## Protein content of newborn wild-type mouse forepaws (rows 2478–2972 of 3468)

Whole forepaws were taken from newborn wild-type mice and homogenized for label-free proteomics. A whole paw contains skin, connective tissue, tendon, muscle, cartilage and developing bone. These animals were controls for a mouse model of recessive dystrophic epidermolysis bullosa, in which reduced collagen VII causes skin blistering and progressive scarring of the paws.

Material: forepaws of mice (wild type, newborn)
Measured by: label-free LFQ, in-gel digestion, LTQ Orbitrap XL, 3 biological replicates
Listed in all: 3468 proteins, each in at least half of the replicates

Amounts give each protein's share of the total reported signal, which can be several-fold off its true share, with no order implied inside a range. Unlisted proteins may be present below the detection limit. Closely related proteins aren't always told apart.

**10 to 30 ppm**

A0A087WQH8
Aak1
Acad8
Acot2
Ada
Adi1
Agt
Aip
Akr1e2
Ampd2
Ank1
Ank2
Anxa9
Apoo
Arfgap1
Arpp19
Atp1a2
Atp5if1
Bag5
Bax
Bicd2
Bpnt2
Brox
Camp
Ccdc12
Ccdc22
Ccdc80
Cdc40
Cdipt
Cenpv
Cfap20
Cfh
Chchd2
Chd2/Chd1
Chit1
Cisd1
Cmas
Coasy
Col17a1
Commd2
Coq9
Cpped1
Cpsf1
Cpt1a
Crabp2
Crat
Crip1
Cstf2
Ctnnbl1
Cul4b
Cul7
Cwc22
Cybc1
Cyp20a1
Cysrt1
Dcaf8
Ddrgk1
Derl1
Dhx29
Dnajb4
Dnajc3
Dpp9
Eif2b3
Emc3
Emc8
Eml4
Endog
Epm2aip1
Ermp1
Esrp1
Exoc4
Exosc4
Faf1
Fam3c
Fam50a
Fip1l1
Fkbp8
Fstl1
Fut11
Fxr2
G3bp2
Galk2
Gbf1
Gm5965
Gna13
Gng2
Gnpnat1
Grcc10
Gstk1
Gstt3
Gtf2f2
Gtf3c4
Gtpbp4
Guk1
H2-D1
Hdgfl2
Hdhd3
Hebp2
Hsdl2
Hspa4l
Igbp1
Il36rn
Irf3
Itga2
Itih4
Klk5
Lad1
Lamb3
Lamtor2
Lamtor5
Loxl3
Lsm6
Lss
Lyz1
Map2k3
Mbnl1
Me2
Mgp
Mpc2
Mpi
Mpp1
Mrto4
Mtr
Mybpc2
Ncaph
Ncf2
Ndufa7
Ndufs5
Necap2
Nfu1
Nhlrc2
Nifk
Nit1
Nop16
Npepl1
Nqo2
Nrm
Nudt2
Nudt3
Nup153
Obp1b
Olfm4
Omd
Pacsin3
Pald1
Palm
Papola
Pdcl3
Pdhx
Pecam1
Pex3
Pfdn1
Pfdn4
Phospho1
Plcg2
Plgrkt
Poldip3
Ppm1a
Ppp1r12b
Ppp1r2
Ppp1r21
Ppp4r3a
Ppt1
Prcp
Preb
Prkcd
Prmt5
Prorsd1
Prp4k
Prune1
Psmb10
Pym1
Q6PIU9 – Uncharacterized protein FLJ45252 homolog
QNG1
Rab4b
Rab9a
Rabgap1
Rae1
Rai14
Rbm15
Rbm28
Rbms1/Rbms3
Rhoc
RO60
Rpl37a
Rwdd1
S100a3
Sccpdh
Selenom
Sf3b5
Sin3a
Slc25a20
Smarcb1
Smpx
Snca
Snf8
Snx27
Sod3
Spag7
Spryd4
Sptlc1
Srsf11
Stau1
Stbd1
Stk38
Stub1
Stx5
Susd2
Tax1bp3
Tcirg1
Thbs2
Thoc5
Thumpd1
Timm8a1
Tmed1
Tmed5
Tmem165
Tmod2
Tmx2
Tomm34
Tprg1l
Tra2a
Trappc3
Tsfm
Ttc38
Uba3
Ube2r2
Ubfd1
Usp10
Usp39
Vps28
Vps52
Vrk1
Washc5
Wdr43
Wdr82
Xirp1
Xrcc6
Yif1b

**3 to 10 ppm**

Abr
Acp3
Ado
Adprs
Aldh1a1
Alox5ap
Anapc1
Ap3s1
Arfgap3
Atad1
Atp5f1e
Atp6v1c1
Bak1
Bles03
Bola1
Brat1
Bri3bp
Brix1
Brk1
C1qa
C1qb
C1qc
Cav3
Cavin4
Cc2d1b
Cdc23
Cdc42bpb
Cdk11b
Cdk4
Cdk5rap3
Cdk6
Chi3l1
Clasp1
Clpx
Cog5
Colgalt2
Cpt1b
Creg1
Crnkl1
Cyp2f2
Cyp4f39
Denr
Dhrs7
Dhx38
Dis3l2
Dnajc19
Dnttip2
Dock7
Dpysl5
Eif4e2
Elac2
Endod1
Eno2
Entpd1
Epdr1
Eps15
Erap1
Esrp2
Ethe1
Exoc2
Exoc6b
Fadd
Fah
Fam210a
Fbp1
Fermt3
Fhip2a
Fmr1
Frg1
Gak
Gatad2a
Gbe1
Gdpd3
Git2
Gja1
Glrx5
Glul
Gmds
Gpc4
Gpd1
Gphn
Gpld1
Gpx4
Hbz
Hdac4
Herc4
Hmga1
Hmgn5
Hrc
Hspa12a
Iah1
Ibsp
Igf2bp1
Ighg1
Ilkap
Inmt
Irf2bp2
Irf2bpl
Kif2a
Kpna1
Krt24
Krt8
Krt9
Krtap11-1
Lancl2
Las1l
Limd1
Lipe
Lmo7
Lrrc57
Lyve1
Map1lc3b
Map7d1
Mapre2
Mccc2
Mcrip1
Metap1
Mia2
Micu1
Micu2
Mix23
Mme
Mmgt1
Mon2
Mpdu1
Mphosph10
Mprip
Mrpl41
Mrpl43
Mrps34
Mrrf
Msh2
Msh6
Msra
Mtch1
Mvd
Myl9
Naa50
Nagk
Naglu
Nceh1
Ndufa11
Ndufb1
Ndufb3
Nexn
Nin
Nlrx1
Nme3
Nptn
Nqo1
Nrp1
Ntmt1
Nucks1
Nup214
Nup85
Nup88
Obsl1
Osbpl8
P01654 – Ig kappa chain V-III region PC 2880/PC 1229
Palmd
Paox
Parvb
Pcca
Pccb
Pdgfra
Pdk3
Pf4
Pgap1
Pin4
Pklr
Pla2g4a
Plekhf1
Plpp3
Plrg1
Plxdc2
Pmpcb
Poglut1
Polr1c
Polr2g
Ppp1r14b
Ppp2r1b
Ppp2r5a
Ppp6r1
Ppp6r3
Prkacb
Prkca
Prrc2a
Psmg1
Pxmp4
Rab11a
Rab22a
Rab23
Rabac1
Rbp2
Rbp4
Rdh14
Rheb
Rida
Rmdn1
Rnf20
Rnmt
Rptn
Rraga/Rragb
Rragc/Rragd
Rtf1
Scamp2
Selenoi
Serpinb6d
Sh3pxd2b
Skic3
Slc27a4
Slc2a1
Slc39a7
Smap
Smap1
Smndc1
Snap29
Snx4
Soat1
Sorbs1
Sorbs3
Sort1
Sprr1b
Sqor
Srp19
Stag1
Stard5
Stk3
Strn4
Stx7
Supt6h
Tbc1d8b
Tbcd
Tdh
Tdrd3
Thoc6
Timm23
Tjp2
Tle3/Tle1
Tnnt2
Trappc5
Trim47
Tuba8
Ube2z
Usp47
Vamp2
Vit
Washc4
Wdr18
Xpo4
Ythdf2
Zc3h15
Zfr
Zmpste24
Znf326
Zw10